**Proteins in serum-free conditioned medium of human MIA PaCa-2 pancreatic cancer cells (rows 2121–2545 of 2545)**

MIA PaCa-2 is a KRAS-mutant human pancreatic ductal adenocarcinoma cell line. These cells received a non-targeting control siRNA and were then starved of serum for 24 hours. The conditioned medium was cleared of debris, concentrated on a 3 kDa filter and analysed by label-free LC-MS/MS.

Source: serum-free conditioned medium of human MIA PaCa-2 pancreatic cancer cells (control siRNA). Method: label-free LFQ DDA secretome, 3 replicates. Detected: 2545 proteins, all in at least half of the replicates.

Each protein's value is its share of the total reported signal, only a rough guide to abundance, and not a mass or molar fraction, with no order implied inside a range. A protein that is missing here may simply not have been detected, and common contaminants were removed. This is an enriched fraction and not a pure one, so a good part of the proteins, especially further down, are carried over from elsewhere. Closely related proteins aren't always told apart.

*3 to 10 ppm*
gene,accession,annotated in
AARSD1,Q9BTE6,cytoplasm
ABRAXAS2,Q15018,cytoplasm and nucleus
ACACA,Q13085,cytoplasm and cytosol
ACAP2,Q15057,cell membrane and endosome membrane
ACBD6,Q9BR61,cytoplasm and nucleus
ADAM22,Q9P0K1,cell membrane and cell projection
ADAMTS7,Q9UKP4,secreted and extracellular space
ADNP,Q9H2P0,nucleus and chromosome
AGO2,Q9UKV8,cytoplasm and p-body
AIDA,Q96BJ3,
AK3,Q9UIJ7,mitochondrion
AKAP8,O43823,nucleus and nucleolus
AKAP8L,Q9ULX6,nucleus and pml body
AKT1,P31749,cytoplasm and nucleus
AKT1S1,Q96B36,cytoplasm and cytosol
ALAD,P13716,cytoplasm and cytosol
ANKRD50,Q9ULJ7,endosome
ANXA4,P09525,zymogen granule membrane
AP1S1,P61966,Golgi and cytoplasmic vesicle membrane
AP3S1,Q92572,Golgi and cytoplasmic vesicle membrane
APMAP,Q9HDC9,membrane
APPL1,Q9UKG1,early endosome membrane and nucleus
AQR,O60306,nucleus and nucleoplasm
ARFIP1,P53367,Golgi
ARHGAP17,Q68EM7,membrane and cytoplasm
ARHGEF1,Q92888,cytoplasm and membrane
ARHGEF7,Q14155,cell junction and focal adhesion
ARL2,P36404,mitochondrion and cytoplasm
ARMC10,Q8N2F6,endoplasmic reticulum and mitochondrion
ARPC1A,Q92747,cytoplasm and cytoskeleton
ARRDC1,Q8N5I2,cell membrane
ARSB,P15848,lysosome and cell surface
ARSK,Q6UWY0,secreted and lysosome
ASAH1,Q13510,lysosome and secreted
ASB9,Q96DX5,mitochondrion
ATF7IP,Q6VMQ6,nucleus
ATG4B,Q9Y4P1,cytoplasm and cytosol
ATG5,Q9H1Y0,cytoplasm and preautophagosomal structure membrane
ATG7,O95352,cytoplasm and preautophagosomal structure
ATL2,Q8NHH9,endoplasmic reticulum
ATP1B3,P54709,apical cell membrane and basolateral cell membrane
ATP5F1D,P30049,mitochondrion
ATXN2,H0YH87,
B4GALT5,O43286,Golgi
BCAR3,O75815,cytoplasm and cell junction
BCL10,O95999,cytoplasm and perinuclear region
BHMT/BHMT2,Q93088,cytoplasm and cytosol
BYSL,Q13895,cytoplasm and nucleus
C1orf50,Q9BV19,
C2orf69,Q8N8R5,mitochondrion
C6orf120,Q7Z4R8,secreted
CACHD1,Q5VU97,membrane
CAMK1,Q14012,cytoplasm and nucleus
CARHSP1,Q9Y2V2,cytoplasm and p-body
CASP3,P42574,cytoplasm
CASP4,P49662,cytoplasm and cytosol
CCDC86,Q9H6F5,nucleus and chromosome
CCDC97,Q96F63,nucleus
CCN2,P29279,secreted and extracellular space
CDC123,O75794,cytoplasm
CDCA3,Q99618,cytoplasm and cytosol
CDK2,P24941,cytoplasm and cytoskeleton
CDK5RAP3,Q96JB5,endoplasmic reticulum and cytoplasm
CDK7,P50613,nucleus and cytoplasm
CEP55,Q53EZ4,cytoplasm and cytoskeleton
CFAP20,Q9Y6A4,nucleus and cytoplasm
CHAC2,Q8WUX2,cytoplasm and cytosol
CHAF1B,Q13112,nucleus and cytoplasm
CHMP2A,O43633,late endosome membrane and nucleus
CHMP2B,Q9UQN3,cytoplasm and cytosol
CHMP3,Q9Y3E7,cytoplasm and cytosol
CHST15,Q7LFX5,Golgi
CIAO2A,Q9H5X1,cytoplasm
CIP2A,Q8TCG1,cytoplasm and chromosome
CKAP2,Q8WWK9,cytoplasm and cytoskeleton
CLASP1,Q7Z460,cytoplasm and cytoskeleton
CNOT3,O75175,cytoplasm and nucleus
CNOT9,Q92600,nucleus and cytoplasm
CNP,P09543,membrane and melanosome
COASY,Q13057,cytoplasm and mitochondrion
COL4A2,P08572,secreted and extracellular space
COMMD9,Q9P000,nucleus and cytoplasmic vesicle
COPG2,Q9UBF2,cytoplasm and cytosol
CORO7,P57737,Golgi and cytoplasmic vesicle
COX17,Q14061,mitochondrion and cytoplasm
CRYZL1,O95825,early endosome
CSK,P41240,cytoplasm and cell membrane
CSNK2A2,P19784,nucleus and cytoplasm
CTDP1,Q9Y5B0,nucleus and cytoplasm
CTPS2,Q9NRF8,
CTR9,Q6PD62,nucleus
CUL3,Q13618,nucleus and Golgi
CUTC,Q9NTM9,cytoplasm and nucleus
CUX1,P39880,nucleus
CYB5A,P00167,endoplasmic reticulum and microsome membrane
DCPS,Q96C86,cytoplasm and nucleus
DCTN6,O00399,cytoplasm and cytoskeleton
DDR2,Q16832,cell membrane
DDRGK1,Q96HY6,endoplasmic reticulum
DDX24,Q9GZR7,cytoplasm and nucleus
DHRS11,Q6UWP2,secreted
DIABLO,Q9NR28,mitochondrion and cytoplasm
DLGAP5,Q15398,nucleus and cytoplasm
DNAAF10,Q96MX6,dynein axonemal particle
DPH2,Q9BQC3,
DPYSL5,Q9BPU6,cytoplasm
DRAP1,Q14919,nucleus
DRG2,P55039,nucleus and cytoplasm
EEF1AKMT4/EEF1AKMT4-ECE2,P0DPD7,
EIF1AD,Q8N9N8,nucleus
EIF2B1,Q14232,cytoplasm and cytosol
EML2,O95834,cytoplasm and cytoskeleton
EPN1,Q9Y6I3,cytoplasm and cell membrane
EPS8L2,Q9H6S3,cytoplasm and cell projection
ERVK3-1,B3KNS4,
EXOSC3,Q9NQT5,cytoplasm and nucleus
FADD,Q13158,cytoplasm
FAM120A,Q9NZB2,cytoplasm and cell membrane
FAM234A,Q9H0X4,membrane
FAM98A,Q8NCA5,
FAS,P25445,cell membrane and membrane raft
FBXO22,Q8NEZ5,cytoplasm and nucleus
FERMT2,Q96AC1,cytoplasm and cell cortex
FKBP9,O95302,endoplasmic reticulum
FMR1,Q06787,cytoplasm and cytoplasmic ribonucleoprotein granule
FNBP1,Q96RU3,cytoplasm and cytoskeleton
FNBP4,Q8N3X1,
FNTB,P49356,
FXR2,P51116,cytoplasm and cytoplasmic ribonucleoprotein granule
GABPA,Q06546,nucleus
GALE,Q14376,
GAN,Q9H2C0,cytoplasm and cytoskeleton
GAS1,P54826,cell membrane
GCLC,P48506,
GCN1,Q92616,cytoplasm
GEMIN6,Q8WXD5,nucleus and nucleoplasm
GINS1,Q14691,nucleus and chromosome
GLMN,Q92990,
GLTP,Q9NZD2,cytoplasm
GNB2,P62879,cytoplasm and perinuclear region
GNG5,P63218,cell membrane
GNL1,P36915,
GON7,Q9BXV9,nucleus
GPD1L,Q8N335,cytoplasm
GPX4,P36969,mitochondrion and cytoplasm
GRSF1,Q12849,mitochondrion and cytoplasm
GSK3A,P49840,
GTF2E1,P29083,nucleus
GTF3C4,Q9UKN8,nucleus
HADH,Q16836,mitochondrion
HCCS,P53701,mitochondrion and membrane
HDDC2,Q7Z4H3,
HIBADH,P31937,mitochondrion
HIBCH,Q6NVY1,mitochondrion
HIP1,O00291,cytoplasm and nucleus
HNRNPLL,Q8WVV9,
HP1BP3,Q5SSJ5,nucleus and chromosome
HS1BP3,Q53T59,
HSD17B4,P51659,peroxisome
HSF1,Q00613,nucleus and cytoplasm
ICOSLG,O75144,cell membrane
IFIT5,Q13325,cell projection and ruffle membrane
IGSF8,Q969P0,cell membrane
IKBKG,Q9Y6K9,cytoplasm and nucleus
IPO8,O15397,cytoplasm and nucleus
IQCA1,Q86XH1,cytoplasm and cytoskeleton
ISY1,Q9ULR0,nucleus
KCT2,Q8NC54,membrane
KIF2C,Q99661,cytoplasm and cytoskeleton
KIRREL1,Q96J84,cell membrane
KLC2,Q9H0B6,cytoplasm and cytoskeleton
LAMTOR1,Q6IAA8,lysosome and late endosome membrane
LAMTOR2,Q9Y2Q5,late endosome membrane and lysosome
LAMTOR3,Q9UHA4,late endosome membrane
LANCL1,O43813,cytoplasm and cell membrane
LARP4B,Q92615,cytoplasm and cytosol
LCN2,P80188,secreted and cytoplasmic granule lumen
LIG1,P18858,nucleus
LNPEP,Q9UIQ6,cell membrane and secreted
LRBA,P50851,cell membrane and endoplasmic reticulum
LSM14A,Q8ND56,cytoplasm and p-body
LYPLAL1,Q5VWZ2,cytoplasm and cytosol
M6PR,P20645,lysosome
MAP1S,Q66K74,nucleus and cytoplasm
MAPK14,Q16539,cytoplasm and nucleus
MATN3,O15232,secreted
MBNL1,Q9NR56,nucleus and cytoplasm
MCRIP1,C9JLW8,nucleus and cytoplasm
MED4,Q9NPJ6,nucleus
MFAP1,P55081,nucleus
MGAT1,P26572,Golgi and cytoplasm
MGMT,P16455,nucleus
MIEN1,Q9BRT3,cytoplasm and cytosol
MKLN1,Q9UL63,cytoplasm and cytosol
MNAT1,P51948,nucleus
MOGS,Q13724,endoplasmic reticulum
MORF4L2,Q15014,nucleus
MPI,P34949,cytoplasm
MRFAP1,Q9Y605,nucleus and cytoplasm
MRRF,Q96E11,mitochondrion
NAGK,Q9UJ70,
NAGPA,Q9UK23,Golgi
NANP,Q8TBE9,
NCDN,Q9UBB6,cytoplasm and cytosol
NDC80,O14777,nucleus and chromosome
NDRG3,Q9UGV2,
NDUFAF2,Q8N183,mitochondrion
NECAP2,Q9NVZ3,cytoplasmic vesicle and clathrin-coated vesicle membrane
NELFB,Q8WX92,nucleus
NEO1,Q92859,cell membrane
NF2,P35240,cell projection and filopodium membrane
NFATC2IP,Q8NCF5,nucleus and cytoplasm
NFKB1,P19838,cytoplasm and nucleus
NGDN,Q8NEJ9,nucleus and nucleolus
NHLRC2,Q8NBF2,cytoplasm and cytosol
NMB,P08949,secreted and cell projection
NOL3,O60936,nucleus and nucleolus
NOL6,Q9H6R4,nucleus and nucleolus
NOP14,P78316,nucleus and nucleolus
NPDC1,Q9NQX5,membrane
NR2C2AP,Q86WQ0,nucleus
NRAS/HRAS,P01111,cell membrane and Golgi
NSRP1,Q9H0G5,nucleus
NTN1,O95631,secreted and cytoplasm
NUP153,P49790,nucleus and nuclear pore complex
NUP54,Q7Z3B4,nucleus and nuclear pore complex
OAT,P04181,mitochondrion
PALM,O75781,cell membrane and cell projection
PARN,O95453,nucleus and cytoplasm
PARVA,Q9NVD7,cell junction and focal adhesion
PAXX,Q9BUH6,nucleus and chromosome
PCBD2,Q9H0N5,
PCYT2,Q99447,
PDCD2L,Q9BRP1,
PDE12,Q6L8Q7,mitochondrion
PDRG1,Q9NUG6,cytoplasm
PELP1,Q8IZL8,nucleus and nucleolus
PES1,O00541,nucleus and nucleolus
PGAM5,Q96HS1,mitochondrion
PHF6,Q8IWS0,nucleus and nucleolus
PICALM,Q13492,cell membrane and membrane
PLCG1,P19174,cell projection and lamellipodium
PLK1,P53350,nucleus and chromosome
PLXNA1,Q9UIW2,cell membrane
POGLUT3,Q7Z4H8,endoplasmic reticulum
POLA1,P09884,nucleus and cytoplasm
POLA2,Q14181,nucleus
POLR1A,O95602,nucleus and nucleolus
POLR1D,P0DPB6,nucleus and nucleolus
POLR1F,Q3B726,nucleus and nucleolus
POLR2C,P19387,nucleus
PPP1CC,P36873,cytoplasm and nucleus
PPP1R10,Q96QC0,nucleus and chromosome
PPP3CA/PPP3CB/PPP3CC,Q08209,cytoplasm and cell membrane
PPP3R1,P63098,cytoplasm and cytosol
PPP4R1,Q8TF05,
PREPL,Q4J6C6,cytoplasm and cytosol
PRKAR2B,P31323,cytoplasm and cell membrane
PRMT3,O60678,cytoplasm and cytosol
PRPF31,Q8WWY3,nucleus and cajal body
PRPSAP1,Q14558,
PRRC1,Q96M27,Golgi and cytoplasm
PRXL2B,Q8TBF2,cytoplasm and cytosol
PSMG2,Q969U7,nucleus
PTK2,Q05397,cell junction and focal adhesion
PTPN12,Q05209,cytoplasm and cell junction
PTPRJ,Q12913,cell membrane and cell projection
PUM1,Q14671,cytoplasm and p-body
QTRT1,Q9BXR0,cytoplasm and mitochondrion
RAB10,P61026,cytoplasmic vesicle membrane and Golgi
RAB3GAP2,Q9H2M9,cytoplasm and endoplasmic reticulum
RANBP10,Q6VN20,cytoplasm and cytosol
RBM28,Q9NW13,nucleus and nucleolus
RBM34,P42696,nucleus and nucleolus
RFC1,P35251,nucleus
RFC4,P35249,nucleus
RFK,Q969G6,cytoplasm
RIF1,Q5UIP0,nucleus and chromosome
RIMOC1,A6NDU8,cytoplasm and cytosol
RNASEH2A,O75792,nucleus
RNF25,Q96BH1,cytoplasm
RNMT,O43148,nucleus
RNPS1,Q15287,nucleus and cytoplasm
ROBO1,Q9Y6N7,cell membrane and cell projection
ROCK1,Q13464,cytoplasm and cytoskeleton
RP2,O75695,cell membrane and cell projection
RPP40,O75818,nucleus and nucleolus
RPS6KA3,P51812,nucleus and cytoplasm
RPUSD2,Q8IZ73,
RRAGC/RRAGD,Q9HB90,cytoplasm and nucleus
RRAS2,P62070,cell membrane and Golgi
RSF1,Q96T23,nucleus
RTN4R,Q9BZR6,cell membrane and membrane raft
SAR1A,Q9NR31,endoplasmic reticulum and Golgi
SCAF11,Q99590,nucleus
SCAF4,O95104,nucleus
SCAMP3,O14828,membrane
SCLY,Q96I15,cytoplasm and cytosol
SCP2,P22307,peroxisome and cytoplasm
SCRIB,Q14160,cell membrane and cell junction
SDF2L1,Q9HCN8,endoplasmic reticulum
SELENOF,O60613,endoplasmic reticulum
SEMA4C,Q9C0C4,postsynaptic density membrane and cytoplasmic vesicle
SEMA6B,Q9H3T3,cell membrane
SERPINI1,Q99574,secreted and cytoplasmic vesicle
SETD7,Q8WTS6,nucleus and chromosome
SFSWAP,Q12872,nucleus
SH3GLB2,Q9NR46,cytoplasm
SHMT2,P34897,mitochondrion and cytoplasm
SHPK,Q9UHJ6,cytoplasm
SKIC8,Q9GZS3,nucleus and cytoplasm
SLC1A5,Q15758,cell membrane and melanosome
SMAD4,Q13485,cytoplasm and nucleus
SMAP1,Q8IYB5,cell membrane
SMARCC1,Q92922,nucleus and cytoplasm
SMARCC2,Q8TAQ2,nucleus
SMN1,Q16637,nucleus and gem
SNAPIN,O95295,membrane and cytoplasm
SNUPN,O95149,nucleus and cytoplasm
SNX9,Q9Y5X1,cytoplasmic vesicle membrane and cell membrane
SOD2,P04179,mitochondrion
SPAG7,O75391,nucleus
SPC25,Q9HBM1,nucleus and chromosome
SPOUT1,Q5T280,cytoplasm and cytoskeleton
SPRY4,Q9C004,cytoplasm and cell projection
SRC,P12931,cell membrane and mitochondrion
SRP54,P61011,nucleus and cytoplasm
STEEP1,Q9H5V9,cytoplasm and endoplasmic reticulum
STK3,Q13188,cytoplasm and nucleus
STRN,O43815,cytoplasm and membrane
TACC1,O75410,cytoplasm and nucleus
TAF7,Q15545,nucleus
TAGLN,Q01995,cytoplasm
TBC1D23,Q9NUY8,Golgi and cytoplasmic vesicle
TBCC,Q15814,cytoplasm
TFCP2,Q12800,nucleus
THBS4,P35443,endoplasmic reticulum and sarcoplasmic reticulum
THOC6,Q86W42,nucleus
THOC7,Q6I9Y2,cytoplasm and nucleus
TIMM50,Q3ZCQ8,mitochondrion and nucleus
TIMM8B,Q9Y5J9,mitochondrion
TNFRSF10B,O14763,membrane
TOR1AIP2,Q8NFQ8,endoplasmic reticulum and nucleus
TPM1,F5H7S3,
TRIM33,Q9UPN9,nucleus
TRIP12,Q14669,nucleus and nucleoplasm
TRNT1,Q96Q11,mitochondrion and cytoplasm
TSKU,Q8WUA8,secreted
TSSC4,Q9Y5U2,nucleus and cytoplasm
TTC38,Q5R3I4,
TXN2,Q99757,mitochondrion
UACA,Q9BZF9,nucleus and cytoplasm
UBAP2,Q5T6F2,nucleus and chromosome
UBE2E1,P51965,nucleus
UBE2L6,O14933,
UBE2R2,Q712K3,
UNC119B,A6NIH7,cell projection and cilium
URI1,O94763,nucleus and cytoplasm
VASN,Q6EMK4,membrane and secreted
VIRMA,Q69YN4,nucleus and nucleoplasm
VPS28,Q9UK41,cell membrane and late endosome membrane
VPS45,Q9NRW7,Golgi and endosome membrane
VPS4A,Q9UN37,late endosome membrane and midbody
WASHC2C/WASHC2A,Q9Y4E1,early endosome membrane and cell membrane
WASHC3,Q9Y3C0,early endosome
WDR33,Q9C0J8,nucleus
WDR4,P57081,nucleus and chromosome
WDR55,Q9H6Y2,nucleus and nucleolus
WDR70,Q9NW82,
WRNIP1,Q96S55,nucleus and cytoplasm
XPO4,Q9C0E2,cytoplasm and nucleus
XXYLT1,Q8NBI6,endoplasmic reticulum
XYLT2,Q9H1B5,Golgi and secreted
ZBTB8OS,Q8IWT0,
ZC3H11A,O75152,nucleus
ZC3H13,Q5T200,nucleus and nucleoplasm
ZC3H8,Q8N5P1,nucleus

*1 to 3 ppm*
gene,protein id,annotated in
AATF,Q9NY61,nucleus and nucleolus
AKAP1,Q92667,mitochondrion
ANKRD28,O15084,nucleus and nucleoplasm
ARMC1,Q9NVT9,cytoplasm and mitochondrion
CIT,O14578,cytoplasm
CNOT1,A5YKK6,cytoplasm and p-body
CUL4A,Q13619,
DDX20,Q9UHI6,cytoplasm and nucleus
DDX47,Q9H0S4,nucleus and nucleolus
EPHA7,Q15375,cell membrane
ESF1,Q9H501,nucleus and nucleolus
FLAD1,Q8NFF5,mitochondrion and cytoplasm
GOLGA4,Q13439,cytoplasm and Golgi
IL1RAP,Q9NPH3,cell membrane and secreted
IMPA2,O14732,cytoplasm
MICAL3/MICAL2,Q7RTP6,cytoplasm and cell cortex
MLEC,Q14165,endoplasmic reticulum
NUDT14,O95848,cytoplasm
OCRL,Q01968,cytoplasmic vesicle and phagosome membrane
ORC2,Q13416,nucleus
PDCD2,Q16342,nucleus
PDLIM2,Q96JY6,cytoplasm and nucleus
POLE4,Q9NR33,nucleus
POLR3F,Q9H1D9,nucleus
PTPN2,P17706,endoplasmic reticulum and nucleus
RANBP9,Q96S59,cytoplasm and nucleus
RGN,Q15493,cytoplasm
RNF2,Q99496,nucleus and cytoplasm
RNF213,Q63HN8,cytoplasm and cytosol
SCRN1,Q12765,cytoplasm
SGTB,Q96EQ0,
SKA3,Q8IX90,cytoplasm and cytoskeleton
SLAIN2,Q9P270,cytoplasm and cytoskeleton
SMTN,P53814,cytoplasm and cytoskeleton
SP100,P23497,nucleus and pml body
SPRY2,O43597,cytoplasm and cytoskeleton
SREK1,Q8WXA9,nucleus
STX6,O43752,Golgi and recycling endosome membrane
THSD4,Q6ZMP0,secreted and extracellular space
TRIP11,Q15643,Golgi and cytoplasm
UBE2T,Q9NPD8,nucleus
UTP3,Q9NQZ2,nucleus and nucleolus
UTP4,Q969X6,nucleus and nucleolus
VPS36,Q86VN1,cytoplasm and endosome
VPS37B,Q9H9H4,late endosome membrane
ZFP91,Q96JP5,nucleus
ZFYVE16,Q7Z3T8,cytoplasm and early endosome membrane
ZW10,O43264,cytoplasm and endoplasmic reticulum